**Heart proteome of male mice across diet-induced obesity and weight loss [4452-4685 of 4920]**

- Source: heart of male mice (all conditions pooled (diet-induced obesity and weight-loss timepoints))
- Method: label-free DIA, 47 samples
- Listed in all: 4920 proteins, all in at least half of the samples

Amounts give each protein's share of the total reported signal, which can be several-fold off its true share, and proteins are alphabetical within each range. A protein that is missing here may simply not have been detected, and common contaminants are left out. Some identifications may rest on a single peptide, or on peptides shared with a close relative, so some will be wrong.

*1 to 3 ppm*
- Aladin (Aaas) [P58742]
- Active breakpoint cluster region-related protein (Abr) [Q5SSL4]
- Acyl-CoA-binding domain-containing protein 6 (Acbd6) [Q9D061]
- Actin filament-associated protein 1-like 1 (Afap1l1) [Q8BZI0]
- Cytosolic carboxypeptidase 1 (Agtpbp1) [Q641K1]
- Axin interactor, dorsalization-associated protein (Aida) [Q8C4Q6]
- A-kinase anchor protein 13 (Akap13) [E9Q394]
- A-kinase anchor protein 9 (Akap9) [Q70FJ1]
- Ankyrin repeat and LEM domain-containing protein 2 (Ankle2) [Q6P1H6]
- AP-4 complex subunit beta-1 (Ap4b1) [Q9WV76]
- Apolipoprotein D (Apod) [P51910]
- ADP-ribosylation factor 2 (Arf2) [Q8BSL7]
- ADP-ribosylation factor GTPase-activating protein 3 (Arfgap3) [Q9D8S3]
- Rho GTPase-activating protein 21 (Arhgap21) [Q6DFV3]
- Cysteine protease ATG4A (Atg4a) [Q8C9S8]
- ATP synthase subunit C lysine N-methyltransferase (Atpsckmt) [Q9D1Z3]
- Transcriptional regulator ATRX (Atrx) [Q61687]
- Ataxin-3 (Atxn3) [Q9CVD2]
- Beta-1,4-galactosyltransferase 7 (B4galt7) [Q8R087]
- Bcl2-associated agonist of cell death (Bad) [Q61337]
- Cholinesterase (Bche) [Q03311]
- Beclin-1 (Becn1) [O88597]
- BICD family-like cargo adapter 2 (Bicdl2) [Q8CHW5]
- Myc box-dependent-interacting protein 1 (Bin1) [O08539]
- Bridging integrator 2 (Bin2) [D3Z6Q9]
- Complement C1q subcomponent subunit C (C1qc) [Q02105]
- Calcium-binding and coiled-coil domain-containing protein 1 (Calcoco1) [Q8CGU1]
- Coiled-coil domain-containing protein 134 (Ccdc134) [Q8C7V8]
- Translation initiation factor eIF2 assembly protein (Cdc123) [Q8CII2]
- Parafibromin (Cdc73) [Q8JZM7]
- CDKN2A-interacting protein (Cdkn2aip) [Q8BI72]
- Histone H3-like centromeric protein A (Cenpa) [O35216]
- Centrosomal protein of 68 kDa (Cep68) [Q8C0D9]
- Centrin-2 (Cetn2) [Q9R1K9]
- Craniofacial development protein 1 (Cfdp1) [O88271]
- Chromodomain-helicase-DNA-binding protein 4 (Chd4) [Q6PDQ2]
- Rab proteins geranylgeranyltransferase component A 1 (Chm) [Q9QXG2]
- Charged multivesicular body protein 7 (Chmp7) [Q8R1T1]
- CCR4-NOT transcription complex subunit 11 (Cnot11) [Q9CWN7]
- Conserved oligomeric Golgi complex subunit 8 (Cog8) [Q9JJA2]
- COMM domain-containing protein 7 (Commd7) [Q8BG94]
- Cleavage and polyadenylation specificity factor subunit 4 (Cpsf4) [Q8BQZ5]
- Cleavage stimulation factor subunit 1 (Cstf1) [Q99LC2]
- Cytoplasmic tRNA 2-thiolation protein 2 (Ctu2) [Q3U308]
- Cytochrome P450 2B10 (Cyp2b10) [P12791]
- Cytochrome P450 2U1 (Cyp2u1) [Q9CX98]
- CYFIP-related Rac1 interactor A (Cyria) [Q8BHZ0]
- Diacylglycerol lipase-beta (Daglb) [Q91WC9]
- DnaJ homolog subfamily C member 1 (Dnajc1) [Q61712]
- Dynamin-1 (Dnm1) [P39053]
- Deoxynucleotidyltransferase terminal-interacting protein 2 (Dnttip2) [Q8R2M2]
- Dedicator of cytokinesis protein 4 (Dock4) [P59764]
- Dysbindin (Dtnbp1) [Q91WZ8]
- Segment polarity protein dishevelled homolog DVL-3 (Dvl3) [Q61062]
- Endothelin-converting enzyme 1 (Ece1) [Q4PZA2]
- Eukaryotic elongation factor 2 kinase (Eef2k) [O08796]
- EH domain-binding protein 1 (Ehbp1) [Q69ZW3]
- Eukaryotic translation initiation factor 4 gamma 3 (Eif4g3) [Q80XI3]
- Very long chain fatty acid elongase 1 (Elovl1) [Q9JLJ5]
- Elongator complex protein 2 (Elp2) [Q91WG4]
- Ribosomal RNA small subunit methyltransferase NEP1 (Emg1) [O35130]
- Echinoderm microtubule-associated protein-like 4 (Eml4) [Q3UMY5]
- Enkurin (Enkur) [Q6SP97]
- Eosinophil peroxidase (Epx) [P49290]
- Exosome complex component 10 (Exosc10) [P56960]
- Membrane protein FAM174A (Fam174a) [Q9D3L0]
- FAST kinase domain-containing protein 5, mitochondrial (Fastkd5) [Q7TMV3]
- FH1/FH2 domain-containing protein 1 (Fhod1) [Q6P9Q4]
- Pre-mRNA 3'-end-processing factor FIP1 (Fip1l1) [Q9D824]
- FK506-binding protein 15 (Fkbp15) [Q6P9Q6]
- Formin-binding protein 1-like (Fnbp1l) [Q8K012]
- Protein FRG1 (Frg1) [P97376]
- Cyclin-G-associated kinase (Gak) [Q99KY4]
- N-acetylgalactosamine-6-sulfatase (Galns) [Q571E4]
- Polypeptide N-acetylgalactosaminyltransferase 1 (Galnt1) [O08912]
- Neuromodulin (Gap43) [P06837]
- GPN-loop GTPase 1 (Gpn1) [Q8VCE2]
- General transcription factor IIF subunit 2 (Gtf2f2) [Q8R0A0]
- General transcription factor 3C polypeptide 1 (Gtf3c1) [Q8K284]
- GTP-binding protein 10 (Gtpbp10) [Q8K013]
- Putative GTP-binding protein 6 (Gtpbp6) [Q3U6U5]
- Beta-glucuronidase (Gusb) [P12265]
- 2-hydroxyacyl-CoA lyase 1 (Hacl1) [Q9QXE0]
- ICOS ligand (Icoslg) [Q9JHJ8]
- Immunoglobulin kappa variable 5-48 (Igkv5-48) [P01642]
- Inositol polyphosphate-4-phosphatase type I A (Inpp4a) [Q9EPW0]
- Integrator complex subunit 11 (Ints11) [Q9CWS4]
- Integrator complex subunit 3 (Ints3) [Q7TPD0]
- Integrator complex subunit 4 (Ints4) [Q8CIM8]
- Importin-13 (Ipo13) [Q8K0C1]
- Interleukin-1 receptor-associated kinase 1 (Irak1) [Q62406]
- Iron-responsive element-binding protein 2 (Ireb2) [Q811J3]
- Interferon regulatory factor 2-binding protein 2 (Irf2bp2) [E9Q1P8]
- E3 ubiquitin-protein ligase Itchy (Itch) [Q8C863]
- Integrin beta-3 (Itgb3) [O54890]
- Integrin beta-5 (Itgb5) [O70309]
- Protein IWS1 homolog (Iws1) [Q8C1D8]
- BTB/POZ domain-containing adapter for CUL3-mediated RhoA degradation protein 3 (Kctd10) [Q922M3]
- Kinesin-like protein KIF2A (Kif2a) [P28740]
- KIF-binding protein (Kifbp) [Q6ZPU9]
- Keratin, type II cytoskeletal 8 (Krt8) [P11679]
- EKC/KEOPS complex subunit Lage3 (Lage3) [Q9CR70]
- Phosphatidylcholine-sterol acyltransferase (Lcat) [P16301]
- Lysophosphatidylcholine acyltransferase 1 (Lpcat1) [Q3TFD2]
- Leucine-rich melanocyte differentiation-associated protein (Lrmda) [Q9D9B4]
- Lactotransferrin (Ltf) [P08071]
- E3 ubiquitin-protein ligase listerin (Ltn1) [Q6A009]
- Leucine zipper protein 1 (Luzp1) [Q8R4U7]
- MAD2L1-binding protein (Mad2l1bp) [Q9DCX1]
- MAP kinase-activating death domain protein (Madd) [Q80U28]
- Melanoma-associated antigen D1 (Maged1) [Q9QYH6]
- Mitogen-activated protein kinase kinase kinase 7 (Map3k7) [Q62073]
- Mitogen-activated protein kinase kinase kinase kinase 3 (Map4k3) [Q99JP0]
- Microtubule-associated protein 6 (Map6) [Q7TSJ2]
- Microtubule-associated serine/threonine-protein kinase 2 (Mast2) [Q60592]
- Microtubule-associated serine/threonine-protein kinase 4 (Mast4) [Q811L6]
- MTOR-associated protein MEAK7 (Meak7) [Q8K0P3]
- Mediator of RNA polymerase II transcription subunit 30 (Med30) [Q9CQI9]
- Lysosomal dipeptide transporter MFSD1 (Mfsd1) [Q9DC37]
- Major facilitator superfamily domain-containing protein 6-like (Mfsd6l) [Q8R3N2]
- MICAL-like protein 1 (Micall1) [Q8BGT6]
- MAP kinase-interacting serine/threonine-protein kinase 1 (Mknk1) [O08605]
- Magnesium transporter MRS2 homolog, mitochondrial (Mrs2) [Q5NCE8]
- Methionyl-tRNA formyltransferase, mitochondrial (Mtfmt) [Q9D799]
- 5-formyltetrahydrofolate cyclo-ligase (Mthfs) [Q9D110]
- Exosome RNA helicase MTR4 (Mtrex) [Q9CZU3]
- Nuclear cap-binding protein subunit 1 (Ncbp1) [Q3UYV9]
- Negative elongation factor B (Nelfb) [Q8C4Y3]
- Nuclear envelope integral membrane protein 1 (Nemp1) [Q6ZQE4]
- Non-homologous end-joining factor 1 (Nhej1) [Q3KNJ2]
- Protein NipSnap homolog 1 (Nipsnap1) [O55125]
- Nicotinamide/nicotinic acid mononucleotide adenylyltransferase 1 (Nmnat1) [Q9EPA7]
- Glycylpeptide N-tetradecanoyltransferase 2 (Nmt2) [O70311]
- Atrial natriuretic peptide receptor 2 (Npr2) [Q6VVW5]
- Nuclear respiratory factor 1 (Nrf1) [Q9WU00]
- NudC domain-containing protein 1 (Nudcd1) [Q6PIP5]
- Nucleoporin NUP188 (Nup188) [Q6ZQH8]
- Prolyl 3-hydroxylase OGFOD1 (Ogfod1) [Q3U0K8]
- Platelet-activating factor acetylhydrolase 2, cytoplasmic (Pafah2) [Q8VDG7]
- Pre-B-cell leukemia transcription factor 1 (Pbx1) [P41778]
- Pericentrin (Pcnt) [P48725]
- ProSAAS (Pcsk1n) [Q9QXV0]
- Programmed cell death protein 2 (Pdcd2) [P46718]
- Inactive tyrosine-protein kinase PEAK1 (Peak1) [Q69Z38]
- Protein PET117 homolog, mitochondrial (Pet117) [P0DJF2]
- Peroxisomal ATPase PEX1 (Pex1) [Q5BL07]
- Peroxisomal membrane protein 11C (Pex11g) [Q6P6M5]
- Peroxisomal membrane protein PEX13 (Pex13) [Q9D0K1]
- Phosphatidylinositol 5-phosphate 4-kinase type-2 alpha (Pip4k2a) [O70172]
- Membrane-associated phosphatidylinositol transfer protein 2 (Pitpnm2) [Q6ZPQ6]
- E3 ubiquitin-protein ligase Praja-2 (Pja2) [Q80U04]
- Plakophilin-4 (Pkp4) [Q68FH0]
- 1-phosphatidylinositol 4,5-bisphosphate phosphodiesterase beta-1 (Plcb1) [Q9Z1B3]
- Plasmalemma vesicle-associated protein (Plvap) [Q91VC4]
- Plexin-A4 (Plxna4) [Q80UG2]
- GDP-fucose protein O-fucosyltransferase 2 (Pofut2) [Q8VHI3]
- Protein O-glucosyltransferase 1 (Poglut1) [Q8BYB9]
- Protein O-glucosyltransferase 3 (Poglut3) [G5E897]
- Polymerase delta-interacting protein 3 (Poldip3) [Q8BG81]
- DNA-directed RNA polymerases I, II, and III subunit RPABC5 (Polr2l) [P62876]
- DNA-directed RNA polymerase, mitochondrial (Polrmt) [Q8BKF1]
- Liprin-beta-2 (Ppfibp2) [O35711]
- Periplakin (Ppl) [Q9R269]
- Serine/threonine-protein kinase D2 (Prkd2) [Q8BZ03]
- Vitamin K-dependent protein C (Proc) [P33587]
- Ribose-phosphate pyrophosphokinase 2 (Prps2) [Q9CS42]
- Proteasome assembly chaperone 4 (Psmg4) [P0C7N9]
- Protein preY, mitochondrial (Pyurf) [Q9D1C3]
- Uncharacterized protein C1orf50 homolog (Q5EBG8)
- UPF0690 protein C1orf52 homolog (Q9CWU4)
- Protein Njmu-R1 (Q9CYI0)
- UPF0449 protein C19orf25 homolog (Q9D7E4)
- R3H domain-containing protein 2 (R3hdm2) [Q80TM6]
- Rab GTPase-activating protein 1 (Rabgap1) [A2AWA9]
- Ral GTPase-activating protein subunit alpha-1 (Ralgapa1) [Q6GYP7]
- Ral GTPase-activating protein subunit alpha-2 (Ralgapa2) [A3KGS3]
- Rap guanine nucleotide exchange factor 2 (Rapgef2) [Q8CHG7]
- Retinoblastoma-binding protein 5 (Rbbp5) [Q8BX09]
- RNA-binding protein 15 (Rbm15) [Q0VBL3]
- RalBP1-associated Eps domain-containing protein 1 (Reps1) [O54916]
- E3 ubiquitin-protein ligase RNF213 (Rnf213) [E9Q555]
- RUS family member 1 (Rusf1) [Q91W34]
- Protein transport protein Sec31B (Sec31b) [Q3TZ89]
- Protein Shroom4 (Shroom4) [Q1W617]
- SID1 transmembrane family member 2 (Sidt2) [Q8CIF6]
- Mitochondrial S-adenosylmethionine carrier protein (Slc25a26) [Q5U680]
- Solute carrier family 25 member 36 (Slc25a36) [Q922G0]
- Solute carrier family 2, facilitated glucose transporter member 3 (Slc2a3) [P32037]
- Sodium/hydrogen exchanger 1 (Slc9a1) [Q61165]
- SAFB-like transcription modulator (Sltm) [Q8CH25]
- Mothers against decapentaplegic homolog 1 (Smad1/Smad5) [P70340]
- SWI/SNF-related matrix-associated actin-dependent regulator of chromatin subfamily D member 2 (Smarcd2) [Q99JR8]
- Guanine nucleotide exchange protein SMCR8 (Smcr8) [Q3UMB5]
- Small integral membrane protein 11 (Smim11) [Q99J19]
- Survival of motor neuron-related-splicing factor 30 (Smndc1) [Q8BGT7]
- Serine racemase (Srr) [Q9QZX7]
- Type 2 lactosamine alpha-2,3-sialyltransferase (St3gal6) [Q8VIB3]
- StAR-related lipid transfer protein 5 (Stard5) [Q9EPQ7]
- CST complex subunit STN1 (Stn1) [Q8K2X3]
- Syntaxin-5 (Stx5) [Q8K1E0]
- SURP and G-patch domain-containing protein 2 (Sugp2) [Q8CH09]
- Sulfotransferase 1 family member D1 (Sult1d1) [Q3UZZ6]
- Small VCP/p97-interacting protein (Svip) [Q3UZP4]
- Symplekin (Sympk) [Q80X82]
- Synaptojanin-1 (Synj1) [Q8CHC4]
- Antigen peptide transporter 1 (Tap1) [P21958]
- Antigen peptide transporter 2 (Tap2) [P36371]
- Tubulin-specific chaperone E (Tbce) [Q8CIV8]
- Transcription factor 4 (Tcf4) [Q60722]
- Tudor domain-containing protein 3 (Tdrd3) [Q91W18]
- Angiopoietin-1 receptor (Tek) [Q02858]
- Thymocyte nuclear protein 1 (Thyn1) [Q91YJ3]
- Transmembrane protein 53 (Tmem53) [Q9D0Z3]
- Protein O-mannosyl-transferase TMTC3 (Tmtc3) [Q8BRH0]
- Trinucleotide repeat-containing gene 6B protein (Tnrc6b) [Q8BKI2]
- Target of EGR1 protein 1 (Toe1) [Q9D2E2]
- Torsin-1B (Tor1b) [Q9ER41]
- tRNA (guanine(27)-N(2))-dimethyltransferase (Trmt1l) [A2RSY6]
- Hamartin (Tsc1) [Q9EP53]
- Tubulin--tyrosine ligase (Ttl) [P38585]
- Gamma-tubulin complex component 3 (Tubgcp3) [P58854]
- Serine/threonine-protein kinase ULK3 (Ulk3) [Q3U3Q1]
- Vezatin (Vezt) [Q3ZK22]
- Vacuolar protein sorting-associated protein 37A (Vps37a) [Q8CHS8]
- WASH complex subunit 2 (Washc2) [Q6PGL7]
- WASH complex subunit 4 (Washc4) [Q3UMB9]
- X-ray repair cross-complementing protein 6 (Xrcc6) [P23475]
- Protein YIPF3 (Yipf3) [Q3UDR8]
- YTH domain-containing family protein 2 (Ythdf2) [Q91YT7]
- Zinc finger CCCH domain-containing protein 14 (Zc3h14) [Q8BJ05]
- Zinc finger C3HC-type protein 1 (Zc3hc1) [Q80YV2]
- AN1-type zinc finger protein 2B (Zfand2b) [Q91X58]
- Zinc finger protein 830 (Znf830) [Q8R1N0]
- NFX1-type zinc finger-containing protein 1 (Znfx1) [Q8R151]